## Lipids of perigonadal (epididymal) white adipose tissue from lean male mice (positive-mode LC-MS) (1 to 160 of 481)

In male mice the perigonadal depot is the epididymal fat pad, a visceral fat store that is widely used in obesity research. Whole pads from chow-fed males were profiled by untargeted reversed-phase LC-MS in positive ion mode. This mode chiefly covers triacylglycerols, diacylglycerols, sphingolipids, lysophosphatidylcholines and acylcarnitines.

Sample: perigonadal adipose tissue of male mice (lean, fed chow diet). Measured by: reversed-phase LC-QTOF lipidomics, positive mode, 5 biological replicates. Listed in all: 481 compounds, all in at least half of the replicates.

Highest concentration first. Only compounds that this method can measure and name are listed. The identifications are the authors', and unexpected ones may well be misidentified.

Rank,Metabolite
1,TG 18:1_18:2_18:3
2,TG 18:1_18:2_18:2
3,TG 16:0_18:2_18:2
4,TG 16:0_18:2_18:3
5,TG 18:1_18:1_18:2
6,TG 16:0_18:1_18:2
7,TG 16:1_16:1_18:2
8,TG 18:2_18:2_18:3
9,TG 16:0_18:1_18:1
10,TG 16:0_16:1_18:2
11,TG 18:0_18:1_18:2
12,TG 16:0_16:1_18:1
13,TG 16:1_18:2_18:3
14,TG 18:0_18:1_18:1
15,TG 14:0_16:1_18:2
16,TG 17:0_18:1_18:2
17,TG 14:0_16:1_18:1
18,TG 16:0_16:0_18:1
19,TG 14:1_18:2_18:2
20,TG 16:0_18:1_20:4
21,TG 18:1_18:2_20:2
22,TG 17:1_18:1_18:2
23,TG 18:1_18:1_20:4
24,TG 16:0_18:3_20:4
25,TG 15:0_18:1_18:2
26,TG 16:0_17:1_18:1
27,TG 18:2_18:2_20:3
28,TG 18:1_18:1_20:1
29,TG 18:1_18:2_20:4
30,TG 16:0_18:0_18:1
31,TG 16:0_16:1_20:4
32,TG 40:3
33,TG 17:0_18:1_18:1
34,TG 18:1_18:2_20:1
35,TG 14:0_16:0_18:1
36,TG 14:1_16:1_18:2
37,TG 40:2
38,TG 16:1_17:1_18:2
39,TG 18:2_18:2_20:4
40,TG 17:1_18:2_18:2
41,TG 17:1_18:1_20:2
42,TG 18:1_18:2_19:0
43,TG 12:0_16:1_18:1
44,TG 18:0_18:1_20:1
45,TG 18:1_18:2_22:4
46,TG 18:2_18:3_18:3
47,TG 18:0_18:0_18:1
48,TG 10:0_18:1_18:2
49,TG 18:1_18:1_22:4
50,TG 15:0_16:0_18:2
51,TG 16:0_18:2_22:6
52,TG 14:0_16:0_16:1
53,TG 18:1_18:2_22:6
54,TG 18:2_18:3_20:4
55,TG 18:2_18:2_22:6
56,TG 16:0_17:0_18:1
57,TG 18:1_18:2_22:0
58,TG 15:0_16:0_18:1
59,TG 16:0_18:1_22:6
60,TG 16:1_18:2_22:6
61,TG 58:8
62,TG 42:3
63,TG 10:0_16:0_18:2
64,TG 52:2
65,TG 17:1_18:2_20:2
66,TG 16:1_17:2_18:2
67,TG 40:1
68,TG 54:8
69,TG 16:1_18:1_8:0
70,TG 52:3
71,TG 54:3
72,TG 15:0_16:1_18:2
73,TG 16:1_18:3_18:3
74,TG 50:5
75,TG 18:1_18:2_22:1
76,TG 59:7
77,TG 18:1_18:2_22:2
78,TG 18:1_18:1_22:6
79,TG 54:4
80,TG 50:4
81,TG 59:6
82,TG 14:0_18:2_20:5
83,TG 17:1_18:2_18:3
84,TG 54:2
85,TG 41:3
86,TG 10:0_16:0_18:1
87,TG 57:6
88,TG 16:0_16:0_22:6
89,TG 50:2
90,DG 16:1_18:1
91,TG 10:0_18:2_18:2
92,TG 18:1_18:2_21:0
93,TG 57:5
94,TG 15:1_16:1_18:2
95,TG 55:4
96,OxTG 16:1_18:1_18:1;OH
97,TG 18:1_18:2_24:0
98,DG 18:1_18:2
99,TG 14:1_18:2_18:3
100,TG 18:1_18:2_8:0
101,TG 18:1_18:2_24:1
102,TG 58:9
103,OxTG 18:1_18:2_18:1;Ke or Epoxy
104,TG 59:5
105,TG 59:2
106,TG 59:4
107,TG 53:3
108,TG 50:1
109,TG 41:2
110,TG 18:2_18:2_21:0
111,TG 52:4
112,TG 58:3
113,TG 54:5
114,TG 55:5
115,TG 58:7
116,TG 16:0_18:1_8:0
117,TG 57:4
118,TG 55:3
119,TG 18:2_18:3_22:6
120,TG 18:1_20:1_22:5
121,DG 16:0_18:1
122,TG 58:2
123,TG 56:3
124,TG 58:4
125,DG 18:1_18:1
126,TG 56:2
127,TG 56:6
128,TG 41:4
129,TG 57:1
130,TG 42:4
131,TG 53:2
132,TG 59:3
133,TG 55:2
134,TG 52:7
135,TG 43:2
136,TG 15:1_18:2_18:3
137,OxTG 16:0_18:2_18:2;Ke or Epoxy
138,TG 17:0_17:1_17:1
139,DG 18:2_18:2
140,TG 53:4
141,TG 56:4
142,TG 14:0_16:0_16:0
143,TG 60:3
144,TG 61:2
145,TG 18:2_18:2_24:1
146,TG 55:6
147,TG 61:7
148,TG 18:1_20:1_22:4
149,TG 55:1
150,DG 16:1_18:2
151,TG 45:3
152,TG 18:2_18:2_23:0
153,TG 58:5
154,TG 61:6
155,TG 18:2_18:2_8:0
156,OxTG 16:0_16:0_18:1;OH
157,TG 45:2
158,TG 48:4
159,TG 60:2
160,TG 61:5

Triacylglycerols with mixtures of 16:0, 18:1, 18:2 and 18:3 chains make up the top of the list. Diacylglycerols, the intermediates of triacylglycerol synthesis and breakdown, rank well below them. Acylcarnitines and free sphingoid bases are among the least abundant lipids.